## ptprc (Receptor-type tyrosine-protein phosphatase C isoform X1), Danio rerio [A0A8M9PK73]

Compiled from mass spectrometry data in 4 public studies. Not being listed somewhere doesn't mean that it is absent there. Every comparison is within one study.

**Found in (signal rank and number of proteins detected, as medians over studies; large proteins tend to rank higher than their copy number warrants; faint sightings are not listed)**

  gastrointestinal tract  no. 350 of 1700 (1 study)
  sperm  no. 2300 of 4700 (1 study)
  larval trunk  no. 3000 of 6800 (1 study)
  atrium  no. 3100 of 5300 (1 study)